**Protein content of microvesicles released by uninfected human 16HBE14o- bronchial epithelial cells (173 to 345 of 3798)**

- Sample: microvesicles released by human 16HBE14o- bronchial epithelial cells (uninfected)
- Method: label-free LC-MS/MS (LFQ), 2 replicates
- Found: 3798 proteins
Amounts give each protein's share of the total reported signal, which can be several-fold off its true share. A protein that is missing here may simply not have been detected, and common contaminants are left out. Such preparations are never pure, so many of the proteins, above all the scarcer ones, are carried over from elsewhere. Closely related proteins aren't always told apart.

| gene name | protein name | share (ppm) |
| --- | --- | --- |
| ARF1/ARF3 | ADP-ribosylation factor 1 | 790 |
| TPM3 | Tropomyosin 3 | 790 |
| RPS6 | Small ribosomal subunit protein eS6 | 790 |
| RPL36AL/RPL36A | Ribosomal protein eL42-like | 790 |
| RB1CC1 | RB1-inducible coiled-coil protein 1 | 780 |
| PPIB | Peptidyl-prolyl cis-trans isomerase B | 780 |
| ARF5 | ADP-ribosylation factor 5 | 770 |
| RPL26/RPL26L1 | Large ribosomal subunit protein uL24 | 770 |
| TPT1 | Translationally-controlled tumor protein | 770 |
| LGALS1 | Galectin-1 | 770 |
| RPS13 | Small ribosomal subunit protein uS15 | 770 |
| SRSF3 | Serine/arginine-rich splicing factor 3 | 760 |
| RACK1 | Small ribosomal subunit protein RACK1 | 760 |
| YWHAZ | 14-3-3 protein zeta/delta | 760 |
| TMED10 | Transmembrane emp24 domain-containing protein 10 | 760 |
| PDIA6 | Protein disulfide-isomerase A6 | 760 |
| BANF1 | Barrier-to-autointegration factor | 760 |
| RPS18 | Small ribosomal subunit protein uS13 | 750 |
| EZR | Ezrin | 740 |
| YWHAQ | 14-3-3 protein theta | 740 |
| STIP1 | Stress-induced-phosphoprotein 1 | 740 |
| BIN1 | Myc box-dependent-interacting protein 1 | 730 |
| HSD17B10 | 3-hydroxyacyl-CoA dehydrogenase type-2 | 730 |
| DDX39B | Spliceosome RNA helicase DDX39B | 730 |
| TMED9 | Transmembrane emp24 domain-containing protein 9 | 730 |
| RPS5 | Small ribosomal subunit protein uS7 | 720 |
| RPL32 | Large ribosomal subunit protein eL32 | 720 |
| EEF1B2 | Elongation factor 1-beta | 710 |
| RPL27 | Large ribosomal subunit protein eL27 | 710 |
| HNRNPA3 | Heterogeneous nuclear ribonucleoprotein A3 | 710 |
| WDR1 | WD repeat-containing protein 1 | 710 |
| NME2/NME2P1 | Nucleoside diphosphate kinase B | 700 |
| RPS15A | Small ribosomal subunit protein uS8 | 700 |
| PGK1 | Phosphoglycerate kinase 1 | 700 |
| MYH14 | Myosin-14 | 690 |
| CCT3 | T-complex protein 1 subunit gamma | 690 |
| RTN4 | Reticulon-4 | 680 |
| ERH | Enhancer of rudimentary homolog | 680 |
| CLTC | Clathrin heavy chain 1 | 680 |
| UQCRC2 | Cytochrome b-c1 complex subunit 2, mitochondrial | 680 |
| PPP2R1A | Serine/threonine-protein phosphatase 2A 65 kDa regulatory subunit A alpha isoform | 680 |
| CCT8 | T-complex protein 1 subunit theta | 680 |
| TRIP13 | Pachytene checkpoint protein 2 homolog | 670 |
| RPN1 | Dolichyl-diphosphooligosaccharide--protein glycosyltransferase subunit 1 | 670 |
| FLNA | Filamin-A | 670 |
| RPL10A | Large ribosomal subunit protein uL1 | 670 |
| VDAC3 | Non-selective voltage-gated ion channel VDAC3 | 670 |
| KPNB1 | Importin subunit beta-1 | 670 |
| HM13 | Signal peptide peptidase | 660 |
| NONO | Non-POU domain-containing octamer-binding protein | 660 |
| RPS25 | Small ribosomal subunit protein eS25 | 650 |
| SYNE2 | Nesprin-2 | 650 |
| PRDX3 | Thioredoxin-dependent peroxide reductase, mitochondrial | 650 |
| COX7A2 | Cytochrome c oxidase subunit 7A2, mitochondrial | 650 |
| COX5A | Cytochrome c oxidase subunit 5A, mitochondrial | 650 |
| H2AZ2/H2AZ1 | Histone H2A.V | 650 |
| RPL5 | Large ribosomal subunit protein uL18 | 640 |
| ATP2A2 | Sarcoplasmic/endoplasmic reticulum calcium ATPase 2 | 640 |
| PRDX5 | Peroxiredoxin-5, mitochondrial | 640 |
| RPS7 | Small ribosomal subunit protein eS7 | 640 |
| UQCRC1 | Cytochrome b-c1 complex subunit 1, mitochondrial | 630 |
| HNRNPAB | Heterogeneous nuclear ribonucleoprotein A/B | 620 |
| SRSF6 | Serine/arginine-rich splicing factor 6 | 620 |
| HNRNPH3 | Heterogeneous nuclear ribonucleoprotein H3 | 620 |
| CROCC | Rootletin | 620 |
| GANAB | Neutral alpha-glucosidase AB | 620 |
| DSTN | Destrin | 620 |
| RPS23 | Small ribosomal subunit protein uS12 | 610 |
| RHOC | Rho-related GTP-binding protein RhoC | 610 |
| SERPINH1 | Serpin H1 | 610 |
| NMES1 | Normal mucosa of esophagus-specific gene 1 protein | 610 |
| SSBP1 | Single-stranded DNA-binding protein, mitochondrial | 600 |
| CCT4 | T-complex protein 1 subunit delta | 600 |
| RPL17 | Large ribosomal subunit protein uL22 | 600 |
| RPL31 | Large ribosomal subunit protein eL31 | 600 |
| PCNA | Proliferating cell nuclear antigen | 600 |
| ISG15 | Ubiquitin-like protein ISG15 | 590 |
| LRRC59 | Leucine-rich repeat-containing protein 59 | 590 |
| TACSTD2 | Tumor-associated calcium signal transducer 2 | 590 |
| CCT2 | T-complex protein 1 subunit beta | 590 |
| PRDX6 | Peroxiredoxin-6 | 590 |
| CD9 | CD9 antigen | 590 |
| HNRNPL | Heterogeneous nuclear ribonucleoprotein L | 590 |
| YWHAB | 14-3-3 protein beta/alpha | 590 |
| LDHA | L-lactate dehydrogenase A chain | 590 |
| TMX1 | Thioredoxin-related transmembrane protein 1 | 590 |
| NCL | Nucleolin | 580 |
| CCT7 | T-complex protein 1 subunit eta | 580 |
| PFN2 | Profilin | 580 |
| CCT6A | T-complex protein 1 subunit zeta | 570 |
| DDX3X | ATP-dependent RNA helicase DDX3X | 570 |
| ARF4 | ADP-ribosylation factor 4 | 570 |
| RAB11B/RAB11A | Ras-related protein Rab-11B | 570 |
| CS | Citrate synthase, mitochondrial | 570 |
| PLEC | Plectin | 570 |
| DHX9 | ATP-dependent RNA helicase A | 570 |
| EIF2S3/EIF2S3B | Eukaryotic translation initiation factor 2 subunit 3 | 560 |
| HMGA1 | High mobility group protein HMG-I/HMG-Y | 560 |
| UBA1 | Ubiquitin-like modifier-activating enzyme 1 | 560 |
| MT2A/MT1M/MT1X/… | Metallothionein-2 | 560 |
| PABPC1 | Polyadenylate-binding protein 1 | 550 |
| RPL10 | Ribosomal protein L10 | 550 |
| AHCY | Adenosylhomocysteinase | 550 |
| PA2G4 | Proliferation-associated protein 2G4 | 550 |
| RPL34 | Large ribosomal subunit protein eL34 | 550 |
| SAR1A | Small COPII coat GTPase SAR1A | 540 |
| CSRP1 | Cysteine and glycine-rich protein 1 | 540 |
| MYL3 | Myosin light chain 3 | 540 |
| TRIM28 | Transcription intermediary factor 1-beta | 540 |
| RPL35A | Large ribosomal subunit protein eL33 | 540 |
| RPN2 | Dolichyl-diphosphooligosaccharide--protein glycosyltransferase subunit 2 | 540 |
| RPL36 | Large ribosomal subunit protein eL36 | 530 |
| CCT5 | T-complex protein 1 subunit epsilon | 530 |
| SEC61A1 | Protein transport protein Sec61 subunit alpha isoform 1 | 530 |
| CLIC4 | Chloride intracellular channel protein 4 | 530 |
| STOML2 | Stomatin-like protein 2, mitochondrial | 520 |
| HLA-B | HLA class I histocompatibility antigen, B alpha chain | 520 |
| ALDH1A3 | Retinaldehyde dehydrogenase 3 | 520 |
| EPCAM | Epithelial cell adhesion molecule | 520 |
| ATP5F1D | ATP synthase F(1) complex subunit delta, mitochondrial | 520 |
| SRSF7 | Serine/arginine-rich splicing factor 7 | 510 |
| PRKDC | DNA-dependent protein kinase catalytic subunit | 510 |
| USP14 | Ubiquitin carboxyl-terminal hydrolase 14 | 510 |
| SRP72 | Signal recognition particle subunit SRP72 | 510 |
| SEC61B | Protein transport protein Sec61 subunit beta | 510 |
| NLRP2 | NACHT, LRR and PYD domains-containing protein 2 | 500 |
| TECR | Very-long-chain enoyl-CoA reductase | 500 |
| PSMD2 | 26S proteasome non-ATPase regulatory subunit 2 | 500 |
| HNRNPR | Heterogeneous nuclear ribonucleoprotein R | 500 |
| SFXN1 | Sideroflexin-1 | 500 |
| LMNA | Prelamin-A/C | 490 |
| CYB5B | Cytochrome b5 type B | 490 |
| SRSF1 | Serine/arginine-rich splicing factor 1 | 490 |
| HNRNPF | Heterogeneous nuclear ribonucleoprotein F | 490 |
| RAB1B | Ras-related protein Rab-1B | 490 |
| IMMT | MICOS complex subunit MIC60 | 490 |
| SNRPD3 | Small nuclear ribonucleoprotein Sm D3 | 490 |
| HADHA | Trifunctional enzyme subunit alpha, mitochondrial | 490 |
| SHMT2 | Serine hydroxymethyltransferase, mitochondrial | 490 |
| TAGLN2 | Transgelin-2 | 490 |
| RPS10 | Small ribosomal subunit protein eS10 | 480 |
| ATP5PB | ATP synthase peripheral stalk subunit b, mitochondrial | 480 |
| HNRNPM | Heterogeneous nuclear ribonucleoprotein M | 470 |
| RAB5C | Ras-related protein Rab-5C | 470 |
| ACTN4 | Alpha-actinin-4 | 470 |
| RPS27 | Small ribosomal subunit protein eS27 | 470 |
| ATP5MG | ATP synthase F(0) complex subunit g, mitochondrial | 470 |
| MACROH2A1 | Core histone macro-H2A.1 | 460 |
| GLUD1/GLUD2 | Glutamate dehydrogenase 1, mitochondrial | 460 |
| DYNLL2 | Dynein light chain 2, cytoplasmic | 460 |
| DNAJB11 | DnaJ homolog subfamily B member 11 | 460 |
| MATR3 | Matrin-3 | 460 |
| FASN | Fatty acid synthase | 460 |
| SNU13 | NHP2-like protein 1 | 450 |
| VCP | Transitional endoplasmic reticulum ATPase | 450 |
| PGRMC1 | Membrane-associated progesterone receptor component 1 | 450 |
| COX6C | Cytochrome c oxidase subunit 6C | 450 |
| UCHL1 | Ubiquitin carboxyl-terminal hydrolase isozyme L1 | 450 |
| MAL2 | Protein MAL2 | 440 |
| RAB10 | Ras-related protein Rab-10 | 440 |
| HADHB | Trifunctional enzyme subunit beta, mitochondrial | 440 |
| TCP1 | T-complex protein 1 subunit alpha | 440 |
| XRCC6 | X-ray repair cross-complementing protein 6 | 440 |
| NCEH1 | Neutral cholesterol ester hydrolase 1 | 440 |
| CAV1 | Caveolin-1 | 440 |
| TUBA4A | Tubulin alpha-4A chain | 440 |
| ATAD3B | ATPase family AAA domain-containing protein 3B | 430 |
| PRKCSH | Glucosidase 2 subunit beta | 430 |
| CSTB | Cystatin-B | 430 |
| ATP1A1 | Sodium/potassium-transporting ATPase subunit alpha-1 | 430 |
| RPS24 | Small ribosomal subunit protein eS24 | 430 |
| LOXL2 | Lysyl oxidase homolog 2 | 430 |
| GNB2 | Guanine nucleotide-binding protein G(I)/G(S)/G(T) subunit beta-2 | 430 |